Title: Extracellular vesicle proteins from JC polyomavirus-infected versus mock-infected human iPSC-derived astrocytes, day 7

Human iPSC-derived astrocytes were infected with JC polyomavirus Mad-1 or mock-infected. Small extracellular vesicles were isolated from the medium seven days later by differential ultracentrifugation. Infected and mock vesicle proteomes were then compared by label-free mass spectrometry.

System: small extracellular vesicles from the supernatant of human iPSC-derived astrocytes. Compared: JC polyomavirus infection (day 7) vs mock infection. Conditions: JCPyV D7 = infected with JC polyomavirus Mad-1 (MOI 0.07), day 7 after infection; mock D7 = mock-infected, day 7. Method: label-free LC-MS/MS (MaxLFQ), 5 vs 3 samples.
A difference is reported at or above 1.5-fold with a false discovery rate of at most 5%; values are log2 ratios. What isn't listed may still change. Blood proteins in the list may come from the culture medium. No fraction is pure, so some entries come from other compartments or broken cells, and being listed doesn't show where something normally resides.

Of 3484 proteins tested, 1 was higher and none lower in “JCPyV D7” than in “mock D7”.

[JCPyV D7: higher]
PRKDC: +3.4, 5/5 agree, q=0.04.

At this early timepoint, the catalytic subunit of DNA-dependent protein kinase (PRKDC) is higher in vesicles from infected cultures. It is a central kinase of the DNA damage response to double-strand breaks, a pathway that polyomavirus replication is known to activate. The replicates are independent cultures of astrocytes derived from two donors.